**Protein abundance in the human Jurkat T-cell leukaemia line (rows 1–538 of 7537)**

Jurkat is a human T-cell acute lymphoblastic leukaemia line and is widely used as a model of T-cell receptor signalling. Whole-cell lysate was digested and profiled without labels, and proteins were ranked by copy-number-like iBAQ values.

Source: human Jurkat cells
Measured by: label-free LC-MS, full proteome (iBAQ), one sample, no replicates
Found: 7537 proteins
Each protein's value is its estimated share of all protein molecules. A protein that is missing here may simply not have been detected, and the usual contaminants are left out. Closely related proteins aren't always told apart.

ACTB; 2%
PPIA; 1.8%
GAPDH; 1.7%
PFN1; 1%
TUBB4B; 0.99%
HMGB1; 0.97%
SUMO2; 0.95%
TUBA1B; 0.82%
HSP90AB1; 0.7%
HSPA8; 0.67%
PRDX1; 0.63%
RPS27A; 0.63%
H4C1; 0.54%
HMGB2; 0.52%
HSPE1; 0.51%
STMN1; 0.5%
FKBP1A; 0.5%
CFL1; 0.49%
MIF; 0.48%
RPS25; 0.47%
HSPD1; 0.43%
ALDOA; 0.43%
RPL35; 0.43%
LDHA; 0.42%
ENO1; 0.41%
LDHB; 0.4%
YWHAZ; 0.38%
PKM; 0.38%
PGK1; 0.38%
EEF1A1P5/EEF1A1; 0.37%
RPS14; 0.36%
MDH2; 0.36%
RPL7A; 0.36%
RAN; 0.35%
H2AC14/H2AC12/H2AJ/…; 0.34%
RPS27; 0.33%
TKT; 0.32%
RPS20; 0.32%
CORO1A; 0.31%
H3C15/H3-4/H3-3A/…; 0.31%
RPSA; 0.31%
PHGDH; 0.29%
RPL13; 0.29%
H1-4; 0.29%
TUBB; 0.27%
TAGLN2; 0.27%
RPS18; 0.27%
NPM1; 0.26%
RPL27; 0.26%
RPL38; 0.25%
ARHGDIB; 0.25%
ATP5F1B; 0.25%
RPS19; 0.24%
RPS3A; 0.24%
ANP32A; 0.24%
RPL10A; 0.24%
RPL26; 0.24%
RPS8; 0.24%
GSTP1; 0.24%
RPS11; 0.23%
SNRPE; 0.23%
RPL14; 0.23%
EEF2; 0.22%
RPS21; 0.22%
TMSB10; 0.22%
MSN; 0.22%
RPS13; 0.22%
RPS15A; 0.22%
STMN2; 0.22%
NME2; 0.22%
H2BC4/H2BC12L/H2BC12; 0.21%
ADA; 0.21%
PSMA5; 0.21%
RPL22; 0.21%
RPL7; 0.21%
XRCC6; 0.21%
RPL4; 0.21%
HSPA5; 0.21%
TXN; 0.2%
RPL13A; 0.2%
EIF5A/EIF5A2; 0.2%
GPI; 0.2%
LCP1; 0.2%
PCNA; 0.19%
PAICS; 0.19%
RPL29; 0.19%
IDH2; 0.18%
TBCA; 0.18%
CCT6A; 0.18%
RPL36; 0.18%
ATP5F1A; 0.18%
RPL28; 0.18%
UBE2I; 0.18%
RPS2; 0.18%
SOD1; 0.18%
YWHAE; 0.18%
CCT2; 0.18%
RPS4X; 0.18%
HNRNPA2B1; 0.17%
TPI1; 0.17%
NONO; 0.17%
RPL12; 0.17%
HSP90AA1; 0.17%
NCL; 0.17%
CCT8; 0.17%
RPL23A; 0.17%
RAC1; 0.17%
RPS3; 0.17%
RPL18; 0.16%
RPL24; 0.16%
RPLP2; 0.16%
HNRNPA1/HNRNPA1L2; 0.16%
HMGB3; 0.16%
RPL34; 0.16%
PGAM1; 0.16%
AHCY; 0.16%
RPL5; 0.16%
RAC2; 0.16%
HINT1; 0.16%
HSPA9; 0.16%
HNRNPD; 0.16%
PTBP1; 0.15%
EEF1G; 0.15%
S100A11; 0.15%
EIF4A1; 0.15%
RPS6; 0.15%
H1-5; 0.15%
CCT7; 0.15%
RPS16; 0.15%
CAPZB; 0.15%
XRCC5; 0.14%
RPS9; 0.14%
VAT1; 0.14%
CAPG; 0.14%
ATP5MK; 0.14%
YWHAQ; 0.14%
CLIC1; 0.14%
RPL19; 0.14%
NACA; 0.14%
RPL23; 0.14%
PCBP2; 0.14%
PSMA4; 0.13%
PSMA3; 0.13%
RPS7; 0.13%
SFPQ; 0.13%
RPL27A; 0.13%
HNRNPK; 0.13%
WDR1; 0.13%
RPL6; 0.13%
CCT3; 0.13%
RPL30; 0.13%
SUB1; 0.13%
TMEM109; 0.13%
GDI2; 0.13%
PEBP1; 0.13%
ST13/ST13P5; 0.12%
CCT5; 0.12%
RPS17; 0.12%
RPLP1; 0.12%
PDIA3; 0.12%
YWHAG; 0.12%
PRDX2; 0.12%
PSAT1; 0.12%
RPLP0; 0.12%
HNRNPU; 0.12%
ARF1/ARF3; 0.12%
SNRPD3; 0.12%
TCP1; 0.11%
IMPDH2; 0.11%
CCT4; 0.11%
RHOA; 0.11%
HSP90B1; 0.11%
SERBP1; 0.11%
ARHGDIA; 0.11%
PSMB1; 0.11%
LSM3; 0.11%
APRT; 0.11%
FAU; 0.11%
TALDO1; 0.11%
SLC25A5; 0.11%
ARPC4; 0.11%
RPL31; 0.11%
RPL35A; 0.11%
FABP5; 0.11%
KHSRP; 0.1%
MTHFD1; 0.1%
RPS12; 0.1%
STIP1; 0.1%
RCC2; 0.1%
MYL6; 0.1%
RPL36AL; 0.1%
HNRNPC; 0.1%
RAB11B; 0.1%
ANP32B; 0.1%
YWHAB; 0.1%
RACK1; 0.1%
SRSF2; 0.098%
MDH1; 0.097%
DBI; 0.096%
SRSF3; 0.096%
ATP5MG; 0.095%
RANBP1; 0.094%
SARNP; 0.094%
SRSF6; 0.094%
ERH; 0.094%
SRP14; 0.093%
ATP5PO; 0.093%
HSPA1A; 0.093%
SHMT2; 0.093%
GSTO1; 0.092%
MYH9; 0.092%
PFDN2; 0.092%
LSM6; 0.091%
KPNB1; 0.091%
ATP5F1EP2/ATP5F1E; 0.09%
RAB7A; 0.09%
TPM3; 0.089%
TFRC; 0.089%
PAK2; 0.089%
UBE2N/UBE2NL; 0.089%
PTMS; 0.088%
GNB1; 0.088%
PCBP1; 0.088%
GOT2; 0.088%
RPL32; 0.088%
KHDRBS1; 0.087%
SSBP1; 0.087%
DPYSL2; 0.086%
RPL8; 0.086%
TMSB4X; 0.086%
PRPS2; 0.085%
MCM7; 0.085%
UBA1; 0.085%
CAPZA1; 0.084%
RAB1A; 0.083%
PA2G4; 0.082%
PRKCSH; 0.082%
ILF2; 0.081%
FUS; 0.081%
SET; 0.081%
BOLA2; 0.08%
PDLIM1; 0.08%
PSMA7; 0.08%
PGD; 0.08%
GMFG; 0.08%
PSMA6; 0.08%
EEF1D; 0.079%
VCP; 0.079%
RPL3; 0.079%
PARP1; 0.078%
RPL11; 0.077%
SNRPA1; 0.077%
HNRNPH1; 0.077%
ACLY; 0.077%
PPA1; 0.077%
HNRNPL; 0.076%
ATP5PB; 0.076%
PPIB; 0.075%
SNRPD2; 0.075%
PSME2; 0.075%
RAB5C; 0.075%
TRIM28; 0.075%
PSMB2; 0.074%
HSPA4; 0.073%
FDPS; 0.073%
PDIA4; 0.073%
G6PD; 0.072%
PFDN5; 0.072%
PDCD5; 0.072%
ACOT7; 0.071%
SNRPB2; 0.071%
SH3BGRL3; 0.071%
PABPC1/PABPC3; 0.071%
RPL15; 0.071%
DDX39B; 0.071%
PNP; 0.07%
LRRC59; 0.07%
ETFB; 0.07%
SNRPD1; 0.07%
CALR; 0.069%
RPL18A; 0.069%
USP14; 0.069%
CACYBP; 0.068%
PHB2; 0.068%
GANAB; 0.068%
SEPTIN7; 0.067%
MAPRE1; 0.067%
DDX5; 0.067%
PFDN6; 0.067%
PFDN1; 0.066%
CLTC; 0.066%
ANXA1; 0.066%
PRDX5; 0.066%
PTGES3; 0.066%
PFKP; 0.066%
H1-10; 0.066%
RPL17; 0.065%
NUDT5; 0.065%
ANP32E; 0.065%
EZR; 0.065%
FKBP3; 0.065%
ATIC; 0.064%
PARK7; 0.064%
PSMB5; 0.064%
RPL21; 0.064%
MTPN; 0.063%
CLNS1A; 0.063%
CPSF6; 0.063%
PDAP1; 0.062%
UBE2L3; 0.062%
RUVBL2; 0.062%
IFI16; 0.062%
SH2D1A; 0.062%
TARDBP; 0.061%
NUDC; 0.061%
RUVBL1; 0.061%
GNAI2; 0.061%
GARS1; 0.061%
EIF3F; 0.06%
CAND1; 0.06%
EEF1B2; 0.06%
TMA7; 0.06%
GART; 0.06%
CNN2; 0.06%
FLNA; 0.06%
ARPC5; 0.06%
CS; 0.06%
EIF2S3/EIF2S3B; 0.06%
HLA-A; 0.06%
RPN1; 0.06%
TXNDC17; 0.059%
DAD1; 0.059%
HNRNPM; 0.059%
ERGIC1; 0.059%
FUBP1; 0.058%
DDX17; 0.058%
RPS10; 0.058%
ANXA6; 0.057%
CYB5R3; 0.057%
PRDX3; 0.057%
SLC25A3; 0.057%
RPS26/RPS26P11; 0.057%
ANXA11; 0.057%
HSD17B10; 0.057%
SNRPB/SNRPN; 0.056%
PGLS; 0.056%
RPS23; 0.056%
ILF3; 0.056%
TLN1; 0.056%
ECH1; 0.056%
PSMB4; 0.056%
EIF4B; 0.056%
EDF1; 0.055%
PSME1; 0.055%
DUT; 0.055%
FKBP4; 0.055%
SUMO1; 0.054%
KARS1; 0.054%
ERP29; 0.054%
ALYREF; 0.054%
HNRNPAB; 0.054%
BUB3; 0.054%
RPL10; 0.054%
PRDX6; 0.054%
YWHAH; 0.054%
PSMA1; 0.054%
MCM5; 0.053%
NAP1L4; 0.053%
ACAT1; 0.053%
RPL37A; 0.053%
PPP2R1A; 0.053%
MYL12A/MYL12B/MYL9; 0.053%
DARS1; 0.053%
DPM3; 0.052%
ACOT13; 0.052%
CTSD; 0.052%
P4HB; 0.052%
PDIA6; 0.052%
CAP1; 0.052%
ACADM; 0.052%
CYCS; 0.051%
SFN; 0.051%
KRT18; 0.051%
ACP1; 0.051%
SSB; 0.051%
SEC22B; 0.051%
DHX9; 0.05%
NASP; 0.05%
ADH5; 0.05%
EIF3K; 0.05%
ACTR2; 0.05%
DHX15; 0.05%
HNRNPR; 0.05%
TPM4; 0.049%
BID; 0.049%
S100A10; 0.049%
ATP5ME; 0.049%
F5H0B0; 0.049%
BTF3; 0.049%
LASP1; 0.049%
PRPF19; 0.048%
EIF3A; 0.048%
GSR; 0.048%
TUFM; 0.048%
SNRPA; 0.048%
FEN1; 0.048%
PIN1; 0.048%
SND1; 0.048%
MT1G/MT1X/MT2A/…; 0.048%
MCM3; 0.048%
AARS1; 0.048%
ESD; 0.048%
H1-2; 0.047%
CSTB; 0.047%
API5; 0.047%
NDUFA4; 0.047%
GLO1; 0.047%
PPM1G; 0.047%
NUDCD2; 0.046%
DSTN; 0.046%
FH; 0.046%
TRA2B; 0.046%
VMA21; 0.046%
SH3BGRL; 0.046%
TBCB; 0.046%
ELAVL1; 0.046%
SEPTIN9; 0.045%
DLD; 0.045%
RAP1B; 0.045%
HADH; 0.045%
AKR1B1; 0.045%
RAD23B; 0.045%
DDX1; 0.045%
ATP5F1C; 0.045%
LARS1; 0.044%
YARS1; 0.044%
SRI; 0.044%
HCLS1; 0.044%
MATR3; 0.044%
NUTF2; 0.044%
ATP5F1D; 0.044%
CDK1; 0.044%
SUPT16H; 0.044%
RPS15; 0.044%
RPA1; 0.043%
SEPTIN6; 0.043%
HADHA; 0.042%
TMPO; 0.042%
SRSF1; 0.042%
GLOD4; 0.042%
TARS1; 0.042%
AK2; 0.042%
PDCD6IP; 0.042%
ATP1A1; 0.042%
RAB6A; 0.042%
RAP1GDS1; 0.042%
JPT1; 0.041%
ARPC3; 0.041%
ETFA; 0.041%
GNG5; 0.041%
RBBP7; 0.041%
CNDP2; 0.041%
PRKCA; 0.041%
ACTR3; 0.04%
SEPTIN2; 0.04%
CYB5B; 0.04%
DDT/DDTL; 0.04%
EIF4A3; 0.04%
PSMB6; 0.04%
ACO2; 0.04%
EIF2S1; 0.04%
NHERF1; 0.04%
BANF1; 0.04%
PCNP; 0.04%
U2AF1/U2AF1L4; 0.04%
HNRNPF; 0.04%
DDB1; 0.039%
RBM14; 0.039%
GATD3; 0.039%
SF3A2; 0.039%
ARPC1B; 0.039%
TOP1; 0.039%
MCM2; 0.039%
PSMB7; 0.039%
CD47; 0.039%
HSPA6; 0.039%
MCM4; 0.039%
PSMD4; 0.039%
DIAPH1; 0.039%
TCEA1; 0.039%
AKR7A2; 0.039%
SAE1; 0.039%
HNRNPA0; 0.038%
RPS24; 0.038%
RTCB; 0.038%
COPA; 0.038%
YBX1; 0.038%
PSMC2; 0.038%
SORD; 0.038%
UFM1; 0.038%
CSE1L; 0.038%
EVL; 0.038%
AHSA1; 0.038%
EIF3L; 0.038%
UBE2M; 0.038%
SF3B3; 0.038%
PSMC6; 0.038%
SF3A1; 0.037%
EIF3C/EIF3CL; 0.037%
NEDD8; 0.037%
PHB1; 0.037%
SRP19; 0.037%
IARS1; 0.037%
ACTN4; 0.037%
VAPB; 0.037%
ANXA2/ANXA2P2; 0.037%
SGTA; 0.037%
PPP1R7; 0.037%
BCAP31; 0.037%
MCM6; 0.037%
DNAJA1; 0.037%
CAPN1; 0.037%
EPRS1; 0.037%
MARS1; 0.037%
FYB1; 0.037%
MANF; 0.037%
SLIRP; 0.037%
DEK; 0.037%
SRSF7; 0.037%
AKR1A1; 0.037%
CYRIB; 0.037%
CALM2; 0.037%
ACTL6A; 0.036%
SLC3A2; 0.036%
TRIR; 0.036%
MZB1; 0.036%
MARCKS; 0.036%
RPL36A; 0.036%

Glycolytic enzymes, cytoskeletal proteins, chaperones and ribosomal proteins fill the top of the list, as expected for a proliferating cell line. Coronin-1A and Rho GDP-dissociation inhibitor 2 (ARHGDIB) rank among the most abundant proteins, which fits the haematopoietic origin of the line.